XAGE1A – X antigen family member 1 in Homo sapiens [Q9HD64]

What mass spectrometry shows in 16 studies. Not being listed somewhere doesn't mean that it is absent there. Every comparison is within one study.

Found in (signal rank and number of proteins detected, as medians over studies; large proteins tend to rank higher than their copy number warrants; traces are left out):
- NCI-H1975 cells | rank 960 of 7900 (1 study)
- OCI cells | rank 1600 of 2900 (1 study)
- AML cells | rank 2800 of 5700 (1 study)
- NCI-H23 cells | rank 3800 of 6100 (2 studies, 2500 to 5200)
- A375 cells | rank 4200 of 7400 (4 studies, 3700 to 4900)
- U1 cells (Homo sapiens with Human immunodeficiency virus 1) | rank 4300 of 6400 (1 study)
- K029A cells | rank 4300 of 6300 (1 study)

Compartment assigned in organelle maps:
- nucleus | U2OS cells

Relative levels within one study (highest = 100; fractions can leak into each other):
- NCI-H1975 cells 100, SK-MEL-147 cells 2

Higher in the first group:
- human K029A melanoma cells; chronic BRAF-inhibitor resistant vs parental, both DMSO-treated: 7.8-fold (n=3)
- human K029A melanoma cells; pitavastatin plus GGPP vs pitavastatin alone, in BRAF-inhibitor resistant cells: 1.5-fold (n=3)
- human U2OS cells; EL133 vs Bardoxolone: 1.5-fold (n=4)

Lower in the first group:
- human A375 melanoma cells; vemurafenib (24 h) vs untreated: 2.1-fold (n=3)
- human K029A melanoma cells; pitavastatin (24 h) vs DMSO, in BRAF-inhibitor resistant cells: 1.5-fold (n=3)
- chronically BRAF-inhibitor adapted human K029A melanoma cells; pitavastatin (24 h) vs DMSO, in LacZ-expressing cells: 1.4-fold (n=3)
- human MDA-MB-231 breast cancer cells; CD44 siRNA knockdown vs control: 2.1-fold (n=3)
- human MDA-MB-231 breast cancer cells; palbociclib (7 days) vs DMSO, in serum-containing medium: 1.7-fold (n=2)
- human MDA-MB-231 breast cancer cells; palbociclib (7 days) vs DMSO, serum-free medium for the last 24 h: 1.4-fold (n=3)
- PMA-differentiated human THP-1 macrophages; MVA infection (4 h) vs mock-infected (4 h): 3.2-fold (n=2)
- PMA-differentiated human THP-1 macrophages; MVA infection (12 h) vs mock-infected (12 h): 3.7-fold (n=2)
- PMA-differentiated human THP-1 macrophages; MVA infection with cytosine arabinoside (12 h) vs mock-infected (12 h): 3.5-fold (n=2)
- PMA-differentiated human THP-1 macrophages; heat-inactivated MVA (12 h) vs mock-infected (12 h): 1.7-fold (n=2)
- human U1 promonocytic cells latently infected with HIV-1; prostratin vs untreated: 1.5-fold (n=3)
- human U2OS cells; Bardoxolone vs DMSO: 1.6-fold (n=4)
- human U937 promonocytic cells; DON plus prostratin vs untreated: 1.3-fold (n=3)